== Proteome of Acididesulfobacillus acetoxydans grown by sulfate reduction [1-253 of 1520] ==

Acididesulfobacillus acetoxydans is an acid-tolerant, sulfate-reducing bacterium isolated from acid mine drainage sediment. Here cells were grown anaerobically at pH 5 on glycerol with a little yeast extract, using sulfate as the electron acceptor. Cells were harvested in mid-exponential phase, and the soluble fraction of sonicated cells was analysed.

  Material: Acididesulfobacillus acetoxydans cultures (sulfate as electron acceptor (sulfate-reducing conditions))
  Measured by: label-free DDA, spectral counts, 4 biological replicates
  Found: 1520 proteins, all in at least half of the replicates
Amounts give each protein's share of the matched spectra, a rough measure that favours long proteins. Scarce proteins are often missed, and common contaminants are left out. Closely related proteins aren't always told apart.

  Chaperonin GroEL (groEL) [A0A8S0XW11]: 3.4%
  Formate--tetrahydrofolate ligase (fhs) [A0A8S0VVP6]: 2.4%
  Adenylyl-sulfate reductase (DEACI_0465) [A0A8S0XAH9]: 1.7%
  Carbon monoxide dehydrogenase (DEACI_1305) [A0A8S0WZ83]: 1.5%
  Electron transfer flavoprotein subunit beta (DEACI_0459) [A0A8S0X370]: 1.5%
  Elongation factor Tu (tuf) [A0A8S0W6T7]: 1.4%
  Sulfate adenylyltransferase (sat) [A0A8S0WL52]: 1.3%
  Electron transfer flavoprotein subunit alpha (DEACI_0460) [A0A8S0WVS4]: 1.3%
  Sulfite reductase (NADPH) (DEACI_0668) [A0A8S0W6P1]: 1.1%
  Dihydroprymidine dehydrogenase domain II, 4Fe-4S cluster (DEACI_4127) [A0A8S0WRH5]: 0.9%
  Adenylate kinase (adk) [A0A8S0WEI5]: 0.88%
  Large ribosomal subunit protein uL1 (rplA) [A0A8S0X3I8]: 0.82%
  Stage IV sporulation protein A (DEACI_2607) [A0A8S0Y3G1]: 0.79%
  Large ribosomal subunit protein uL6 (rplF) [A0A8S0XAN4]: 0.76%
  Electron transfer flavoprotein small subunit (DEACI_2541) [A0A8S0WZA0]: 0.74%
  PrkA serine protein kinase C-terminal domain (DEACI_1900) [A0A8S0XBH5]: 0.71%
  Ferredoxin-NADP+ reductase (DEACI_2509) [A0A8S0VXP4]: 0.69%
  ATP synthase subunit beta (atpD) [A0A8S0XAE2]: 0.69%
  ATP-dependent Clp protease ATP-binding subunit signature (DEACI_0692) [A0A8S0VVS2]: 0.61%
  Large ribosomal subunit protein bL17 (rplQ) [A0A8S0W6V1]: 0.59%
  Serine hydroxymethyltransferase (glyA) [A0A8S0W6D0]: 0.56%
  Sulfite reductase (NADPH) (DEACI_0669) [A0A8S0X3E4]: 0.52%
  4Fe-4S ferredoxin-type, iron-sulphur binding domain protein (DEACI_0458) [A0A8S0W6G6]: 0.52%
  Small ribosomal subunit protein uS12 (rpsL) [A0A8S0XAM9]: 0.5%
  Dinitrogenase iron-molybdenum cofactor (DEACI_1028) [A0A8S0Y279]: 0.49%
  Large ribosomal subunit protein uL3 (rplC) [A0A8S0WWA4]: 0.47%
  Co-chaperonin GroES (groES) [A0A8S0XB40]: 0.47%
  Elongation factor G (fusA) [A0A8S0W1Y7]: 0.47%
  Dihydropteroate synthase, DHPS (DEACI_1300) [A0A8S0XC08]: 0.46%
  Pyruvate:ferredoxin oxidoreductase (DEACI_1060) [A0A8S0XVN2]: 0.46%
  ATP synthase subunit alpha (atpA) [A0A8S0W1Q7]: 0.46%
  Large ribosomal subunit protein uL23 (rplW) [A0A8S0VVV5]: 0.44%
  CO-methylating acetyl-CoA synthase (DEACI_1304) [A0A8S0WGF2]: 0.44%
  DNA-directed RNA polymerase subunit beta (rpoB) [A0A8S0VVU2]: 0.44%
  Bacterial DNA-binding protein (DEACI_0534) [A0A8S0X396]: 0.44%
  DNA-directed RNA polymerase subunit beta' (rpoC) [A0A8S0WLQ8]: 0.42%
  Small ribosomal subunit protein uS19 (rpsS) [A0A8S0Y1Z7]: 0.42%
  Phosphoglycerate kinase (pgk) [A0A8S0WDY2]: 0.42%
  Extracellular ligand-binding receptor (DEACI_0435) [A0A8S0XAH4]: 0.4%
  Periplasmic oligopeptide-binding protein (DEACI_1014) [A0A8S0WWL1]: 0.4%
  Uncharacterized protein (DEACI_0572) [A0A8S0VVP9]: 0.4%
  Large ribosomal subunit protein uL13 (rplM) [A0A8S0XVB5]: 0.39%
  Heme-binding protein A (DEACI_2838) [A0A8S0Y3K4]: 0.39%
  Large ribosomal subunit protein uL2 (rplB) [A0A8S0WLR4]: 0.39%
  Ribosome hibernation promoting factor (hpf) [A0A8S0XUT2]: 0.39%
  Chaperone protein DnaK (dnaK) [A0A8S0WDN3]: 0.35%
  Electron transfer flavoprotein subunit alpha (DEACI_2542) [A0A8S0WGG4]: 0.35%
  CoB--CoM heterodisulfide reductase iron-sulfur subunit D (DEACI_0461) [A0A8S0WE39]: 0.34%
  Methylenetetrahydrofolate reductase (DEACI_0514) [A0A8S0X389]: 0.34%
  Ferredoxin hydrogenase (DEACI_0833) [A0A8S0WWC6]: 0.34%
  Pyridoxal 5'-phosphate synthase subunit PdxS (pdxS) [A0A8S0XAI0]: 0.33%
  4-hydroxy-3-methylbut-2-enyl diphosphate reductase (ispH) [A0A8S0WGN4]: 0.33%
  Protein FixC (DEACI_2543) [A0A8S0VXG4]: 0.33%
  CoB--CoM heterodisulfide reductase 1 iron-sulfur subunit A (DEACI_0457) [A0A8S0W1S7]: 0.33%
  Large ribosomal subunit protein uL15 (rplO) [A0A8S0X3J8]: 0.33%
  Nicotinate-nucleotide--dimethylbenzimidazole phosphoribosyltransferase (cobT) [A0A8S0XBY8]: 0.32%
  Malate dehydrogenase (Oxaloacetate-decarboxylating) (DEACI_2825) [A0A8S0XCG2]: 0.32%
  Threonine--tRNA ligase (thrS) [A0A8S0Y1T8]: 0.31%
  Trigger factor (tig) [A0A8S0Y1G2]: 0.31%
  Bacterial extracellular solute-binding protein (DEACI_1310) [A0A8S0XVX2]: 0.31%
  S-adenosylmethionine synthase (metK) [A0A8S0X6W3]: 0.3%
  Small ribosomal subunit protein uS7 (rpsG) [A0A8S0XVA0]: 0.3%
  Peptidase M29 aminopeptidase II (DEACI_1959) [A0A8S0W925]: 0.3%
  Pyruvate, phosphate dikinase (DEACI_1288) [A0A8S0X7P4]: 0.3%
  Dihydroxy-acid dehydratase (ilvD) [A0A8S0VX72]: 0.3%
  Pterin binding enzyme (DEACI_0769) [A0A8S0Y358]: 0.3%
  Ribosome-recycling factor (frr) [A0A8S0WHA8]: 0.3%
  fructose-bisphosphate aldolase (DEACI_0562) [A0A8S0WYF7]: 0.3%
  Large ribosomal subunit protein uL22 (rplV) [A0A8S0XAN2]: 0.29%
  CoB--CoM heterodisulfide reductase iron-sulfur subunit A 2 (DEACI_0456) [A0A8S0XUX4]: 0.29%
  Formate dehydrogenase (DEACI_0613) [A0A8S0WMR2]: 0.29%
  Ketol-acid reductoisomerase (NADP(+)) (ilvC) [A0A8S0XBV1]: 0.28%
  Flotillin, C-terminal domain protein (DEACI_0823) [A0A8S0WWC2]: 0.27%
  peptidylprolyl isomerase (DEACI_0531) [A0A8S0XV02]: 0.26%
  Alanine--tRNA ligase (alaS) [A0A8S0WYL7]: 0.26%
  MarR-type HTH domain (DEACI_0670) [A0A8S0WW30]: 0.25%
  Small ribosomal subunit protein uS3 (rpsC) [A0A8S0XVA3]: 0.25%
  Polyribonucleotide nucleotidyltransferase (pnp) [A0A8S0WH99]: 0.25%
  NADH:ubiquinone reductase (H+-translocating) (DEACI_0615) [A0A8S0WF70]: 0.25%
  Small, acid-soluble spore proteins, alpha/beta type (DEACI_4024) [A0A8S0X1K5]: 0.25%
  Small ribosomal subunit protein uS4 (rpsD) [A0A8S0XVB0]: 0.25%
  Stage V sporulation protein T (DEACI_0532) [A0A8S0W1U2]: 0.24%
  1,3-propanediol dehydrogenase (DEACI_0773) [A0A8S0VVU0]: 0.24%
  YvlB/LiaX N-terminal domain-containing protein (DEACI_0703) [A0A8S0WLK9]: 0.24%
  Acetolactate synthase (DEACI_2360) [A0A8S0VX83]: 0.24%
  Small ribosomal subunit protein uS2 (rpsB) [A0A8S0Y3Y4]: 0.24%
  glycerol-3-phosphate dehydrogenase (DEACI_1301) [A0A8S0W2E3]: 0.24%
  Chaperone protein ClpB (clpB) [A0A8S0WGE1]: 0.23%
  Ketoisovalerate oxidoreductase subunit VorB (DEACI_2534) [A0A8S0W3Y4]: 0.23%
  Large ribosomal subunit protein bL9 (rplI) [A0A8S0Y1P9]: 0.23%
  Small ribosomal subunit protein uS8 (rpsH) [A0A8S0Y202]: 0.23%
  Creatinase/Aminopeptidase P/Spt16, N-terminal (DEACI_0686) [A0A8S0XV61]: 0.23%
  Large ribosomal subunit protein bL12 (rplL) [A0A8S0WEH6]: 0.22%
  DsrC-like domain (DEACI_0677) [A0A8S0W1W2]: 0.22%
  Hdr-like menaquinol oxidoreductase iron-sulfur subunit 1 (DEACI_0675) [A0A8S0XAK9]: 0.21%
  Adenosylhomocysteinase (ahcY) [A0A8S0W2Z2]: 0.21%
  Large ribosomal subunit protein bL27 (rpmA) [A0A8S0WDP5]: 0.21%
  Tyrosine--tRNA ligase (tyrS) [A0A8S0XV30]: 0.21%
  4Fe-4S ferredoxin-type, iron-sulphur binding domain protein (DEACI_2849) [A0A8S0XC87]: 0.2%
  2Fe-2S ferredoxin-type iron-sulfur binding domain protein (DEACI_1302) [A0A8S0WPD4]: 0.2%
  Adenylosuccinate synthetase (purA) [A0A8S0WE23]: 0.19%
  Small ribosomal subunit protein uS10 (rpsJ) [A0A8S0X3J1]: 0.19%
  Protein GrpE (grpE) [A0A8S0VVF0]: 0.19%
  Small ribosomal subunit protein uS5 (rpsE) [A0A8S0W1Z3]: 0.19%
  Dihydropteroate synthase (DEACI_0549) [A0A8S0Y1S9]: 0.19%
  3-isopropylmalate dehydrogenase (leuB) [A0A8S0W8A3]: 0.19%
  Acetyl-CoA carboxylase (DEACI_2500) [A0A8S0WGS3]: 0.19%
  3-isopropylmalate dehydratase large subunit (leuC) [A0A8S0XXE3]: 0.19%
  Bifunctional protein FolD (folD) [A0A8S0WGR9]: 0.19%
  Acetyl-CoA acetyltransferase (DEACI_1120) [A0A8S0XVR6]: 0.19%
  Probable glycine dehydrogenase (decarboxylating) subunit 1 (gcvPA) [A0A8S0WHQ8]: 0.18%
  DNA-directed RNA polymerase subunit alpha (rpoA) [A0A8S0W1Z5]: 0.18%
  Heme-binding protein A (DEACI_0294) [A0A8S0W1P5]: 0.18%
  Serine--tRNA ligase (serS) [A0A8S0W1T1]: 0.18%
  Ribonuclease Y (rny) [A0A8S0WH74]: 0.18%
  Control of competence regulator ComK, YlbF/YmcA (DEACI_0144) [A0A8S0W1L7]: 0.18%
  Pyruvate kinase (DEACI_2592) [A0A8S0WZE6]: 0.18%
  Large ribosomal subunit protein uL5 (rplE) [A0A8S0VVW0]: 0.18%
  Aldehyde ferredoxin oxidoreductase (DEACI_1412) [A0A8S0WN67]: 0.17%
  Large ribosomal subunit protein uL4 (rplD) [A0A8S0WEH9]: 0.17%
  D-alanine--D-alanine ligase (ddl) [A0A8S0VXI6]: 0.17%
  Inosine-5'-monophosphate dehydrogenase (guaB) [A0A8S0VY11]: 0.17%
  Elongation factor Ts (tsf) [A0A8S0WQD7]: 0.17%
  ABC transporter (DEACI_2835) [A0A8S0WGT0]: 0.17%
  asparagine synthase (glutamine-hydrolyzing) (DEACI_2460) [A0A8S0WZ31]: 0.17%
  Translation initiation factor IF-3 (infC) [A0A8S0XAJ7]: 0.17%
  Small ribosomal subunit protein uS15 (rpsO) [A0A8S0VY29]: 0.16%
  Small ribosomal subunit protein uS13 (rpsM) [A0A8S0Y203]: 0.16%
  ATP synthase gamma chain (atpG) [A0A8S0XUT9]: 0.16%
  Succinate--CoA ligase (sucC) [A0A8S0WFY4]: 0.16%
  CRISPR-associated protein Csh2 (DEACI_0126) [A0A8S0XCT7]: 0.16%
  Transcription termination/antitermination protein NusA (nusA) [A0A8S0X0F1]: 0.16%
  Small ribosomal subunit protein bS21 (rpsU) [A0A8S0W5U5]: 0.16%
  DNA gyrase subunit B (gyrB) [A0A8S0WL58]: 0.16%
  Cysteine synthase (DEACI_0293) [A0A8S0X182]: 0.16%
  NADH-quinone oxidoreductase subunit D (nuoD) [A0A8S0X0P8]: 0.16%
  DegT/DnrJ/EryC1/StrS aminotransferase family (DEACI_0248) [A0A8S0WDW4]: 0.16%
  Uncharacterized protein (DEACI_1604) [A0A8S0WXG5]: 0.16%
  ATP-dependent zinc metalloprotease FtsH (ftsH) [A0A8S0W6J9]: 0.16%
  Glutamine--tRNA ligase (glnS) [A0A8S0VX68]: 0.16%
  ATP synthase subunit b (atpF) [A0A8S0X330]: 0.16%
  PspA/IM30 family (DEACI_2451) [A0A8S0WGD1]: 0.15%
  Large ribosomal subunit protein uL10 (rplJ) [A0A8S0WWA0]: 0.15%
  Bifunctional purine biosynthesis protein PurH (purH) [A0A8S0VWK8]: 0.15%
  2-isopropylmalate synthase (leuA) [A0A8S0XXB5]: 0.15%
  Dihydrolipoyl dehydrogenase (DEACI_0206) [A0A8S0Y4F7]: 0.15%
  Bacterial capsule synthesis protein PGA_cap YfkN (DEACI_0585) [A0A8S0WNU7]: 0.15%
  methylaspartate ammonia-lyase (DEACI_0128) [A0A8S0WDS4]: 0.15%
  LexA repressor (lexA) [A0A8S0WPI3]: 0.15%
  Global transcriptional regulator CodY (codY) [A0A8S0XCK3]: 0.15%
  ATP-dependent RNA helicase CshA (DEACI_0370) [A0A8S0Y3W4]: 0.15%
  Translation initiation factor IF-2 (infB) [A0A8S0W4N6]: 0.14%
  Phosphoserine aminotransferase (serC) [A0A8S0XUR1]: 0.14%
  Chaperone protein HtpG (htpG) [A0A8S0XBU3]: 0.14%
  ATP-dependent Clp protease proteolytic subunit (clpP) [A0A8S0WKV6]: 0.14%
  Cytochrome-c3 hydrogenase, gamma subunit (DEACI_4123) [A0A8S0X7G8]: 0.14%
  Large ribosomal subunit protein bL20 (rplT) [A0A8S0W1U9]: 0.14%
  Glycine cleavage system H protein (gcvH) [A0A8S0VYB5]: 0.14%
  Probable glycine dehydrogenase (decarboxylating) subunit 2 (gcvPB) [A0A8S0X104]: 0.14%
  Phosphoglucosamine mutase (glmM) [A0A8S0WEQ4]: 0.14%
  Ribonucleoside-diphosphate reductase (DEACI_0682) [A0A8S0VVS0]: 0.14%
  D-3-phosphoglycerate dehydrogenase (DEACI_0272) [A0A8S0XAA9]: 0.14%
  Citrate lyase beta subunit-like (DEACI_2824) [A0A8S0XZ75]: 0.14%
  Molybdopterin molybdenumtransferase (DEACI_2566) [A0A8S0Y3B0]: 0.14%
  Small ribosomal subunit protein uS9 (rpsI) [A0A8S0W201]: 0.13%
  Large ribosomal subunit protein bL21 (rplU) [A0A8S0WKJ6]: 0.13%
  Cytochrome-c3 hydrogenase, gamma subunit (DEACI_2508) [A0A8S0WPS0]: 0.13%
  Aminopeptidase YpdF (DEACI_2490) [A0A8S0WGS5]: 0.13%
  Oligopeptidase F (DEACI_1797) [A0A8S0WN92]: 0.13%
  Coenzyme A disulfide reductase (DEACI_2816) [A0A8S0Y3U5]: 0.13%
  ATP-dependent Clp protease ATP-binding subunit ClpX (clpX) [A0A8S0WKL2]: 0.13%
  4Fe-4S ferredoxin, iron-sulphur binding, conserved site (DEACI_1303) [A0A8S0X498]: 0.13%
  Cell division protein FtsZ (ftsZ) [A0A8S0WHS3]: 0.13%
  Putative K(+)-stimulated pyrophosphate-energized sodium pump (hppA) [A0A8S0VVN1]: 0.13%
  UPF0229 protein ABC1477 (DEACI_1901) [A0A8S0XWT2]: 0.13%
  4-hydroxy-tetrahydrodipicolinate synthase (dapA) [A0A8S0X6H2]: 0.13%
  Valine--tRNA ligase (valS) [A0A8S0XA20]: 0.13%
  Aspartate-semialdehyde dehydrogenase (asd) [A0A8S0WH87]: 0.13%
  Lysine--tRNA ligase (lysS) [A0A8S0W1U6]: 0.13%
  ATP-dependent protease ATPase subunit HslU (hslU) [A0A8S0XZS8]: 0.13%
  UDP-N-acetyl-D-glucosamine 6-dehydrogenase (DEACI_0263) [A0A8S0XUQ6]: 0.13%
  Aldolase-type TIM barrel (DEACI_4111) [A0A8S0W5L8]: 0.13%
  4Fe-4S ferredoxin-type, iron-sulphur binding domain protein (DEACI_4124) [A0A8S0X1U4]: 0.12%
  1-deoxy-D-xylulose-5-phosphate synthase (DEACI_0331) [A0A8S0WKY8]: 0.12%
  ABC transporter (DEACI_2836) [A0A8S0VXQ4]: 0.12%
  O-succinylhomoserine sulfhydrylase (DEACI_1036) [A0A8S0VW37]: 0.12%
  Glutamate mutase epsilon subunit (glmE) [A0A8S0VVH7]: 0.12%
  Phosphoglucomutase (DEACI_2489) [A0A8S0X5N7]: 0.12%
  Uncharacterized protein (DEACI_0266) [A0A8S0X2Z7]: 0.12%
  Coat F domain (DEACI_2870) [A0A8S0XYI2]: 0.12%
  Large ribosomal subunit protein uL11 (rplK) [A0A8S0W6S9]: 0.12%
  Phenylacetate-coenzyme A ligase (DEACI_0825) [A0A8S0XCR7]: 0.12%
  Methylthioribose-1-phosphate isomerase (mtnA) [A0A8S0X6P2]: 0.12%
  Metallo-beta-lactamase super protein (DEACI_0683) [A0A8S0WLJ8]: 0.12%
  NADH oxidase (DEACI_0915) [A0A8S0VW01]: 0.12%
  3-isopropylmalate dehydratase (DEACI_0558) [A0A8S0XX40]: 0.12%
  Leucine--tRNA ligase (leuS) [A0A8S0VVF4]: 0.12%
  succinate dehydrogenase (DEACI_2530) [A0A8S0X5Q6]: 0.12%
  Acetolactate synthase (DEACI_2331) [A0A8S0WP40]: 0.12%
  Transketolase C-terminal/Pyruvate-ferredoxin oxidoreductase domain II (DEACI_0330) [A0A8S0VVK4]: 0.12%
  PRC-barrel domain protein (DEACI_0527) [A0A8S0VVP1]: 0.11%
  Aminomethyltransferase (gcvT) [A0A8S0WQU4]: 0.11%
  Proline--tRNA ligase (proS) [A0A8S0WQD2]: 0.11%
  Methyl-viologen-reducing hydrogenase, delta subunit (DEACI_4126) [A0A8S0VYR2]: 0.11%
  Sporulation stage V, protein R (DEACI_1902) [A0A8S0W329]: 0.11%
  Polyhydroxyalkanoate synthesis regulator (DEACI_0844) [A0A8S0WEJ7]: 0.11%
  Ferritin- like diiron domain protein (DEACI_0923) [A0A8S0WWG6]: 0.11%
  short-chain-enoyl-CoA hydratase (DEACI_2589) [A0A8S0W3R2]: 0.11%
  N-acyl-L-amino acid amidohydrolase (DEACI_0801) [A0A8S0X6S2]: 0.11%
  Isoleucine--tRNA ligase (ileS) [A0A8S0W560]: 0.11%
  Branched-chain-amino-acid aminotransferase (ilvE) [A0A8S0WG78]: 0.11%
  Argininosuccinate synthase (argG) [A0A8S0VW08]: 0.11%
  4Fe-4S ferredoxin, iron-sulphur binding, conserved site (DEACI_0673) [A0A8S0WLJ0]: 0.11%
  Small acid-soluble spore protein, alpha/beta-type, conserved site (DEACI_0550) [A0A8S0W237]: 0.11%
  Phosphomethylpyrimidine synthase (DEACI_0775) [A0A8S0Y1Z0]: 0.11%
  Large ribosomal subunit protein uL24 (rplX) [A0A8S0WEI2]: 0.11%
  Glycoside hydrolase superfamily (DEACI_0510) [A0A8S0XAI4]: 0.11%
  Pyridoxal 5'-phosphate synthase (DEACI_2119) [A0A8S0X1T7]: 0.11%
  Probable nitronate monooxygenase (DEACI_0862) [A0A8S0W9N1]: 0.11%
  Acetylornithine aminotransferase (argD) [A0A8S0W224]: 0.11%
  Universal stress protein (DEACI_1018) [A0A8S0Y263]: 0.11%
  Nucleoside diphosphate kinase (ndk) [A0A8S0X3A2]: 0.11%
  Arginine--tRNA ligase (argS) [A0A8S0W6D8]: 0.11%
  Uncharacterized ArCR, COG2043 (DEACI_1328) [A0A8S0Y2D8]: 0.11%
  Cysteine desulfurase IscS (iscS) [A0A8S0WNZ6]: 0.1%
  ATP synthase subunit delta (atpH) [A0A8S0W6C7]: 0.1%
  LL-diaminopimelate aminotransferase (dapL) [A0A8S0WVK0]: 0.1%
  Aspartyl/glutamyl-tRNA(Asn/Gln) amidotransferase subunit B (gatB) [A0A8S0WQ50]: 0.1%
  UDP-N-acetylmuramoylalanine--D-glutamate ligase (murD) [A0A8S0X6Y9]: 0.1%
  Protein tex (DEACI_0626) [A0A8S0WX42]: 0.1%
  Transcription elongation factor GreA (greA) [A0A8S0XAJ1]: 0.099%
  Bacterial extracellular solute-binding protein (DEACI_0577) [A0A8S0XBP5]: 0.099%
  Alanine dehydrogenase (DEACI_2540) [A0A8S0WGR0]: 0.099%
  Ribonuclease TTHA0252 (DEACI_2522) [A0A8S0WGF7]: 0.098%
  Cysteine synthase (DEACI_2343) [A0A8S0XBV4]: 0.097%
  Lactate utilization protein B (DEACI_1100) [A0A8S0XVQ3]: 0.097%
  NADH-quinone oxidoreductase subunit I (nuoI) [A0A8S0W9L9]: 0.096%
  Glycine--tRNA ligase beta subunit (glyS) [A0A8S0VYY1]: 0.096%
  Phenylalanine--tRNA ligase beta subunit (pheT) [A0A8S0WEA0]: 0.096%
  Protein RecA (recA) [A0A8S0WQA3]: 0.096%
  Triosephosphate isomerase (tpiA) [A0A8S0WVL2]: 0.096%
  L-glutamate gamma-semialdehyde dehydrogenase (DEACI_1914) [A0A8S0X513]: 0.095%
  Glucose-6-phosphate isomerase (pgi) [A0A8S0XBH7]: 0.094%
  Histidinol dehydrogenase (hisD) [A0A8S0X6C4]: 0.094%
  Succinate--CoA ligase (sucD) [A0A8S0VX09]: 0.092%
  Glutamate decarboxylase (DEACI_2571) [A0A8S0X5T0]: 0.092%
  Multimeric flavodoxin WrbA (DEACI_2590) [A0A8S0W8M1]: 0.092%
  Alcohol dehydrogenase GroES-like domain protein (DEACI_1496) [A0A8S0VWG3]: 0.092%
  Leu/Ile/Val-binding protein family signature (DEACI_1620) [A0A8S0XWE0]: 0.091%
  Protein-export membrane protein SecF (secF) [A0A8S0WG93]: 0.09%
  Beta-Ala-Xaa dipeptidase (DEACI_2857) [A0A8S0WPU6]: 0.09%
  Tetratricopeptide repeat (DEACI_0240) [A0A8S0WKU4]: 0.09%
  Small ribosomal subunit protein bS20 (rpsT) [A0A8S0W616]: 0.09%

The dissimilatory sulfate reduction pathway ranks near the top: sulfate adenylyltransferase (Sat), adenylyl-sulfate reductase (DEACI_0465) and both subunits of the dissimilatory sulfite reductase DsrAB (DEACI_0668, DEACI_0669, annotated here as NADPH sulfite reductase). They sit alongside electron transfer flavoproteins and the carbon monoxide dehydrogenase and formate–tetrahydrofolate ligase of the Wood–Ljungdahl pathway. Chaperonin GroEL, elongation factor Tu and ribosomal proteins make up the usual abundant core.